## Small polar metabolites in raw Gala apple (Malus domestica)

Gala apples from grocery stores were washed and cored, and the flesh and peel were chopped, freeze-dried, ground and profiled by liquid chromatography–mass spectrometry in positive ion mode. This method targets small hydrophilic compounds such as amino acids, amines and vitamins.

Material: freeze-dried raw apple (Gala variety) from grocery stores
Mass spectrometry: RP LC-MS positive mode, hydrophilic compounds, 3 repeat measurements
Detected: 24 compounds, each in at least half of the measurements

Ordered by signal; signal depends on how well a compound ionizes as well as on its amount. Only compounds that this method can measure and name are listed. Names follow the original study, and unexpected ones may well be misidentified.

Aspartic acid
Asparagine
Trigonelline
Phosphate
Methionine
N-Acetylputrescine
Adenosine
Glutathione
Hydroxyproline
Pyridoxine
beta-Alanine
N,N,N-Trimethyl-alanylproline betaine
Procyanidin B1
Dimethylethanolamine
Nicotinamide riboside
Urocanic acid
Nicotinamide
Cytosine
Benzoyl-O-glucose
Pyridoxal
Methionine sulfone
Glycerophosphoserine (tentative)
Cysteinylglycine
2-Aminoheptanoic acid

Aspartic acid and asparagine dominate, consistent with asparagine being the main free amino acid of apple fruit. Procyanidin B1, a flavan-3-ol dimer typical of apples, is also detected.